## TG 55:6

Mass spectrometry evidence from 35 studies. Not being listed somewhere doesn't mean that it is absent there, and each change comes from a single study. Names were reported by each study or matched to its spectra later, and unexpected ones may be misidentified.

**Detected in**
- blood plasma (Homo sapiens)	10 studies
- blood serum (Homo sapiens)	3 studies
- sciatic nerve (Mus musculus)	3 studies
- liver (Mus musculus)	3 studies
- subcutaneous adipose tissue (Homo sapiens)	2 studies
- kidney (Mus musculus)	2 studies
- blood plasma (Mus musculus)	2 studies
- skeletal muscle (Mus musculus)	2 studies
- cerebral cortex (Mus musculus)	2 studies
- blood plasma (Rattus norvegicus)	2 studies
- visceral adipose tissue (Homo sapiens)	1 study
- prostate (Homo sapiens)	1 study
- aortic valve (Homo sapiens)	1 study
- Hep3B cells (Homo sapiens)	1 study
- retina (Mus musculus)	1 study
- dorsal root ganglion (Mus musculus)	1 study
- macrophages (Mus musculus)	1 study
- epididymal adipose tissue (Mus musculus)	1 study
- inguinal adipose tissue (Mus musculus)	1 study
- perigonadal adipose tissue (Mus musculus)	1 study
- supraspinatus muscle (Rattus norvegicus)	1 study
- distal colon (Rattus norvegicus)	1 study
- blood serum (Rattus norvegicus)	1 study
- gastrocnemius muscle (Rattus norvegicus)	1 study
- kidney (Rattus norvegicus)	1 study
- lung (Rattus norvegicus)	1 study
- liver (Rattus norvegicus)	1 study

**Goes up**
- tricuspid aortic valve tissue from female patients with fibro-calcific aortic valve disease; calcific vs mildly diseased section: 1.8x (n=6)
- distal colon of rats; fish oil vs no fish oil, without tumor: 5.8x (n=3)
- distal colon of rats; fish oil vs no fish oil, with tumor: 6.6x (n=3)
- dorsal root ganglia of male C57BL/6 mice; high-fat diet vs control diet, at 16 weeks: 5x (n=10)
- dorsal root ganglia of male C57BL/6 mice; high-fat diet vs control diet, at 24 weeks: 1.9x (n=10)
- human Hep3B cells expressing wild-type PNPLA3; oleic acid (24 h) vs basal medium, in wild-type PNPLA3 cells: 1.6x (n=12)
- human Hep3B cells expressing PNPLA3(I148M); oleic acid (24 h) vs basal medium, in PNPLA3(I148M) cells: 1.5x (n=12)
- subcutaneous white adipose tissue pools from humans; obese vs lean, subcutaneous depot: 2x (n=3)
- left supraspinatus muscle of rats; 10 days after rotator cuff tear vs before tear: 3.4x (n=5)
- left supraspinatus muscle of rats; 30 days after rotator cuff tear vs before tear: 3x (n=5)
- left supraspinatus muscle of rats; 60 days after rotator cuff tear vs before tear: 4.6x (n=5)

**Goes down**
- plasma of female mice with experimental autoimmune encephalomyelitis; lauric acid-rich diet vs normal chow, both with vehicle: 4.1x (n=9)
- cerebral cortex of male C57BL/6J mice; aged (112 weeks) vs young (8 weeks): 1.5x (n=5)
- dorsal root ganglia of male C57BL/6 mice; diet reversal to 10% fat vs continued high-fat diet, at 24 weeks: 2.3x (n=10)